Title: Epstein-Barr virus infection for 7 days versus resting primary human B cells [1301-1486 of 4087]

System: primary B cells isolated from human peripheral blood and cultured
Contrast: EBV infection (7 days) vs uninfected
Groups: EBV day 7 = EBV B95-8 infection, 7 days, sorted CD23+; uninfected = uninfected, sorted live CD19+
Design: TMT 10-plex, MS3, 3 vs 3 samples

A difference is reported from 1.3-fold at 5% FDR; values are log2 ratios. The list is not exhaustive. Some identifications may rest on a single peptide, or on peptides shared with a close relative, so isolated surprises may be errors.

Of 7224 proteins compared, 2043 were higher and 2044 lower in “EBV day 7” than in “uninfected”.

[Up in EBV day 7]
KCTD12 (BTB/POZ domain-containing protein KCTD12): +1.3, 2/2 agree; EXD2 (Exonuclease 3'-5' domain-containing protein 2): +1.3, 3/3 agree; MYO6 (Unconventional myosin-VI): +1.3, 3/3 agree; PUS7L (Pseudouridylate synthase PUS7L): +1.3, 3/3 agree; HDLBP (Vigilin): +1.3, 3/3 agree; MARCKS (Myristoylated alanine-rich C-kinase substrate): +1.3, 3/3 agree; FDXR (NADPH:adrenodoxin oxidoreductase, mitochondrial): +1.3, 3/3 agree; TSTD2 (Thiosulfate sulfurtransferase/rhodanese-like domain-containing protein 2): +1.3, 3/3 agree; TTC31 (Tetratricopeptide repeat protein 31): +1.3, 2/2 agree; GPATCH4 (G patch domain-containing protein 4): +1.3, 3/3 agree; VEZT (Vezatin): +1.3, 3/3 agree; FCRLA (Fc receptor-like A): +1.3, 3/3 agree; KLHL9 (Kelch-like protein 9): +1.3, 2/2 agree; GLMN (Glomulin): +1.3, 3/3 agree; TST (Thiosulfate sulfurtransferase): +1.3, 3/3 agree; NAF1 (H/ACA ribonucleoprotein complex non-core subunit NAF1): +1.2, 2/2 agree; FTSJ1 (tRNA (cytidine(32)/guanosine(34)-2'-O)-methyltransferase): +1.2, 3/3 agree; MVK (Mevalonate kinase): +1.2, 3/3 agree; CARNMT1 (Carnosine N-methyltransferase): +1.2, 3/3 agree; ITPK1 (Inositol-tetrakisphosphate 1-kinase): +1.2, 2/2 agree.
SRA1 (Steroid receptor RNA activator 1): +1.2, 3/3 agree; CEP131 (Centrosomal protein of 131 kDa): +1.2, 3/3 agree; CD27 (CD27 antigen): +1.2, 3/3 agree; DUSP10 (Dual specificity protein phosphatase 10): +1.2, 2/2 agree; AARS1 (Alanine--tRNA ligase, cytoplasmic): +1.2, 3/3 agree; LIAS (Lipoyl synthase, mitochondrial): +1.2, 3/3 agree; HMGCR (3-hydroxy-3-methylglutaryl-coenzyme A reductase): +1.2, 3/3 agree; DNAJC15 (DnaJ homolog subfamily C member 15): +1.2, 3/3 agree; PPP1R14B (Protein phosphatase 1 regulatory subunit 14B): +1.2, 3/3 agree; GIMAP2 (GTPase IMAP family member 2): +1.2, 3/3 agree; IKZF2 (Zinc finger protein Helios): +1.2, 3/3 agree; RAB5IF (GEL complex subunit OPTI): +1.2, 3/3 agree; TBCD (Tubulin-specific chaperone D): +1.2, 3/3 agree; IDI1 (Isopentenyl-diphosphate Delta-isomerase 1): +1.2, 3/3 agree; PHLDB3 (Pleckstrin homology-like domain family B member 3): +1.2, 3/3 agree; KIF1C (Kinesin-like protein KIF1C): +1.2, 3/3 agree; TVP23B (Golgi apparatus membrane protein TVP23 homolog B): +1.2, 3/3 agree; RCN1 (Reticulocalbin-1): +1.2, 3/3 agree; GEMIN6 (Gem-associated protein 6): +1.2, 3/3 agree; CAMKK2 (Calcium/calmodulin-dependent protein kinase kinase 2): +1.2, 3/3 agree.
ASNSD1 (Asparagine synthetase domain-containing protein 1): +1.2, 2/2 agree; RB1 (Retinoblastoma-associated protein): +1.2, 3/3 agree; PABPC4 (Polyadenylate-binding protein 4): +1.2, 3/3 agree; OGFOD1 (Prolyl 3-hydroxylase OGFOD1): +1.2, 3/3 agree; PDSS2 (All trans-polyprenyl-diphosphate synthase PDSS2): +1.2, 3/3 agree; ANKZF1 (tRNA endonuclease ANKZF1): +1.2, 3/3 agree; MRM1 (rRNA methyltransferase 1, mitochondrial): +1.2, 3/3 agree; FAM98A (Protein FAM98A): +1.2, 3/3 agree; PDCD2L (Programmed cell death protein 2-like): +1.2, 3/3 agree; EIF4G1 (Eukaryotic translation initiation factor 4 gamma 1): +1.2, 3/3 agree; HSP90AB1 (Heat shock protein HSP 90-beta): +1.2, 3/3 agree; CLPX (ATP-dependent clpX-like chaperone, mitochondrial): +1.2, 3/3 agree; LARP4B (La-related protein 4B): +1.2, 3/3 agree; SAMTOR (S-adenosylmethionine sensor upstream of mTORC1): +1.2, 2/2 agree; ZNF609 (Zinc finger protein 609): +1.2, 3/3 agree; ZNF608 (Zinc finger protein 608): +1.2, 3/3 agree; NRDC (Nardilysin): +1.2, 3/3 agree; SPTLC1 (Serine palmitoyltransferase 1): +1.2, 3/3 agree; TUBB2A (Tubulin beta-2A chain): +1.2, 3/3 agree; TFB2M (Dimethyladenosine transferase 2, mitochondrial): +1.2, 3/3 agree.
MYC (Myc proto-oncogene protein): +1.2, 2/2 agree; TXLNA (Alpha-taxilin): +1.2, 3/3 agree; HEATR3 (HEAT repeat-containing protein 3): +1.2, 3/3 agree; MRPS18C (Small ribosomal subunit protein bS18m): +1.2, 2/2 agree; PRELID1 (PRELI domain-containing protein 1, mitochondrial): +1.2, 3/3 agree; KPNA3 (Importin subunit alpha-4): +1.2, 2/2 agree; NME2 (Nucleoside diphosphate kinase B): +1.2, 3/3 agree; IFT88 (Intraflagellar transport protein 88 homolog): +1.2, 2/2 agree; MACC1 (Metastasis-associated in colon cancer protein 1): +1.2, 3/3 agree; CD38 (ADP-ribosyl cyclase/cyclic ADP-ribose hydrolase 1): +1.2, 3/3 agree; MCAT (Malonyl-CoA-acyl carrier protein transacylase, mitochondrial): +1.2, 3/3 agree; PI4K2B (Phosphatidylinositol 4-kinase type 2-beta): +1.2, 3/3 agree; SCO2 (Protein SCO2 homolog, mitochondrial): +1.2, 3/3 agree; LYAR (Cell growth-regulating nucleolar protein): +1.2, 3/3 agree; SLC3A2 (Amino acid transporter heavy chain SLC3A2): +1.2, 3/3 agree; RANBP1 (Ran-specific GTPase-activating protein): +1.2, 3/3 agree; SPAG1 (Sperm-associated antigen 1): +1.2, 3/3 agree; SMN1 (Survival motor neuron protein): +1.2, 3/3 agree; NUDT8 (Mitochondrial coenzyme A diphosphatase NUDT8): +1.2, 3/3 agree; RIF1 (Telomere-associated protein RIF1): +1.2, 3/3 agree.
ZNF226 (Zinc finger protein 226): +1.2, 2/2 agree; N4BP2 (NEDD4-binding protein 2): +1.2, 3/3 agree; PKLR (Pyruvate kinase PKLR): +1.2, 3/3 agree; HSPH1 (Heat shock protein 105 kDa): +1.2, 3/3 agree; KCNQ5 (Potassium voltage-gated channel subfamily KQT member 5): +1.2, 2/2 agree; SELENOK (Selenoprotein K): +1.2, 2/2 agree; OSBPL1A (Oxysterol-binding protein-related protein 1): +1.2, 2/2 agree; ATP2C1 (Calcium-transporting ATPase type 2C member 1): +1.2, 3/3 agree; NAMPT (Nicotinamide phosphoribosyltransferase): +1.2, 3/3 agree; TNFSF4 (Tumor necrosis factor ligand superfamily member 4): +1.2, 3/3 agree; DCTD (Deoxycytidylate deaminase): +1.2, 3/3 agree; ZNF93 (Zinc finger protein 93): +1.2, 3/3 agree; CHCHD1 (Small ribosomal subunit protein mS37): +1.2, 3/3 agree.

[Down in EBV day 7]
FGD2 (FYVE, RhoGEF and PH domain-containing protein 2): -1.1, 3/3 agree; TNFAIP8 (Tumor necrosis factor alpha-induced protein 8): -1.1, 3/3 agree; CAPN1 (Calpain-1 catalytic subunit): -1.1, 3/3 agree; CD79A (B-cell antigen receptor complex-associated protein alpha chain): -1.1, 3/3 agree; SDHB (Succinate dehydrogenase [ubiquinone] iron-sulfur subunit, mitochondrial): -1.1, 3/3 agree; GLIPR2 (Golgi-associated plant pathogenesis-related protein 1): -1.1, 3/3 agree; MGMT (Methylated-DNA--protein-cysteine methyltransferase): -1.1, 3/3 agree; SNX2 (Sorting nexin-2): -1.1, 3/3 agree; BCL7C (B-cell CLL/lymphoma 7 protein family member C): -1.1, 3/3 agree; PPP4C (Serine/threonine-protein phosphatase 4 catalytic subunit): -1.1, 3/3 agree; SAMSN1 (SAM domain-containing protein SAMSN-1): -1.1, 3/3 agree; SOD2 (Superoxide dismutase [Mn], mitochondrial): -1.1, 3/3 agree; BLOC1S5 (Biogenesis of lysosome-related organelles complex 1 subunit 5): -1.1, 3/3 agree; KAT7 (Histone acetyltransferase KAT7): -1.1, 3/3 agree; DAP (Death-associated protein 1): -1.1, 3/3 agree; HIBADH (3-hydroxyisobutyrate dehydrogenase, mitochondrial): -1.1, 2/2 agree.
NSMCE1 (Non-structural maintenance of chromosomes element 1 homolog): -1.1, 3/3 agree; RAB30 (Ras-related protein Rab-30): -1.1, 3/3 agree; SCAF4 (SR-related and CTD-associated factor 4): -1.1, 3/3 agree; ELMO2 (Engulfment and cell motility protein 2): -1.1, 3/3 agree; CCR6 (C-C chemokine receptor type 6): -1.1, 3/3 agree; FLYWCH2 (FLYWCH family member 2): -1.1, 3/3 agree; ZNF691 (Zinc finger protein 691): -1.1, 3/3 agree; NR2C2 (Nuclear receptor subfamily 2 group C member 2): -1.1, 3/3 agree; UQCRC2 (Cytochrome b-c1 complex subunit 2, mitochondrial): -1.1, 3/3 agree; RAP1GAP2 (Rap1 GTPase-activating protein 2): -1.1, 2/2 agree; MIS12 (Protein MIS12 homolog): -1.1, 3/3 agree; ARPC3 (Actin-related protein 2/3 complex subunit 3): -1.1, 3/3 agree; ZNF532 (Zinc finger protein 532): -1.1, 2/2 agree; APOBEC3F (DNA dC->dU-editing enzyme APOBEC-3F): -1.1, 2/2 agree; CAMK2G (Calcium/calmodulin-dependent protein kinase type II subunit gamma): -1.1, 3/3 agree; ADPRH (ADP-ribosylhydrolase ARH1): -1.1, 3/3 agree.
GABPB1 (GA-binding protein subunit beta-1): -1.1, 2/2 agree; IRAK4 (Interleukin-1 receptor-associated kinase 4): -1.1, 3/3 agree; RUSF1 (RUS family member 1): -1.1, 3/3 agree; COQ7 (NADPH-dependent 3-demethoxyubiquinone 3-hydroxylase, mitochondrial): -1.1, 3/3 agree; TBL1X (F-box-like/WD repeat-containing protein TBL1X): -1.1, 3/3 agree; PYGB (Glycogen phosphorylase, brain form): -1.1, 3/3 agree; STX3 (Syntaxin-3): -1.1, 3/3 agree; SLC44A2 (Choline transporter-like protein 2): -1.1, 3/3 agree; TPM3 (Tropomyosin alpha-3 chain): -1.1, 3/3 agree; JADE1 (Protein Jade-1): -1.1, 3/3 agree; IMPA1 (Inositol monophosphatase 1): -1.1, 3/3 agree; H2AC7 (Histone H2A type 1-D): -1.1, 3/3 agree; ALMS1 (Centrosome-associated protein ALMS1): -1.1, 3/3 agree; UBXN6 (UBX domain-containing protein 6): -1.1, 3/3 agree; TICAM2 (TIR domain-containing adapter molecule 2): -1.1, 3/3 agree; SBF1 (Myotubularin-related protein 5): -1.1, 3/3 agree.
TFAM (Transcription factor A, mitochondrial): -1.1, 3/3 agree; ALDH6A1 (Methylmalonate-semialdehyde/malonate-semialdehyde dehydrogenase [acylating], mitochondrial): -1.1, 3/3 agree; TBC1D10C (Carabin): -1.1, 3/3 agree; COL6A1 (Collagen alpha-1(VI) chain): -1.1, 2/2 agree; ABHD17A (Alpha/beta hydrolase domain-containing protein 17A): -1.1, 3/3 agree; SZT2 (KICSTOR complex protein SZT2): -1.1, 3/3 agree; MDH1 (Malate dehydrogenase, cytoplasmic): -1.1, 3/3 agree; PCCA (Propionyl-CoA carboxylase alpha chain, mitochondrial): -1.1, 3/3 agree; RPS6KA3 (Ribosomal protein S6 kinase alpha-3): -1.1, 3/3 agree; GRAMD4 (GRAM domain-containing protein 4): -1.1, 3/3 agree; DLGAP4 (Disks large-associated protein 4): -1.1, 3/3 agree; ICAM3 (Intercellular adhesion molecule 3): -1.1, 3/3 agree; TESK2 (Dual specificity testis-specific protein kinase 2): -1.1, 3/3 agree; LLGL1 (Lethal(2) giant larvae protein homolog 1): -1.1, 3/3 agree; TWF2 (Twinfilin-2): -1.1, 3/3 agree; COX7A2 (Cytochrome c oxidase subunit 7A2, mitochondrial): -1.1, 3/3 agree.
BRAF (Serine/threonine-protein kinase B-raf): -1.1, 3/3 agree; TSN (Translin): -1.1, 3/3 agree; CYB5R1 (NADH-cytochrome b5 reductase 1): -1.1, 3/3 agree; FAM32A (Protein FAM32A): -1.1, 3/3 agree; SDE2 (Splicing regulator SDE2): -1.1, 3/3 agree; ARID4B (AT-rich interactive domain-containing protein 4B): -1.1, 3/3 agree; STK38 (Serine/threonine-protein kinase 38): -1.1, 3/3 agree; CNST (Consortin): -1.1, 3/3 agree; PIP4P1 (Type 1 phosphatidylinositol 4,5-bisphosphate 4-phosphatase): -1.1, 3/3 agree; VPS4B (Vacuolar protein sorting-associated protein 4B): -1.1, 3/3 agree; AKR7A2 (Aflatoxin B1 aldehyde reductase member 2): -1.1, 3/3 agree; LASP1 (LIM and SH3 domain protein 1): -1.1, 3/3 agree; FGFR1OP2 (FGFR1 oncogene partner 2): -1.1, 3/3 agree; SEMA4B (Semaphorin-4B): -1.1, 3/3 agree; CCDC90B (Coiled-coil domain-containing protein 90B, mitochondrial): -1.1, 2/2 agree; FCRL3 (Fc receptor-like protein 3): -1.1, 2/2 agree.
FUNDC2 (FUN14 domain-containing protein 2): -1.1, 3/3 agree; VPS18 (Vacuolar protein sorting-associated protein 18 homolog): -1.1, 3/3 agree; TOR1A (Torsin-1A): -1.1, 2/2 agree; MAST4 (Microtubule-associated serine/threonine-protein kinase 4): -1.1, 2/2 agree; TRAPPC4 (Trafficking protein particle complex subunit 4): -1.0, 3/3 agree; RBMXL1 (RNA binding motif protein, X-linked-like-1): -1.0, 3/3 agree; ZNF316 (Zinc finger protein 316): -1.0, 3/3 agree; SIRT3 (NAD-dependent protein deacetylase sirtuin-3, mitochondrial): -1.0, 2/2 agree; ABHD10 (Palmitoyl-protein thioesterase ABHD10, mitochondrial): -1.0, 3/3 agree; PPP1R12A (Protein phosphatase 1 regulatory subunit 12A): -1.0, 3/3 agree; CAMK2D (Calcium/calmodulin-dependent protein kinase type II subunit delta): -1.0, 3/3 agree; NSMCE2 (E3 SUMO-protein ligase NSE2): -1.0, 3/3 agree; TMEM65 (Transmembrane protein 65): -1.0, 3/3 agree.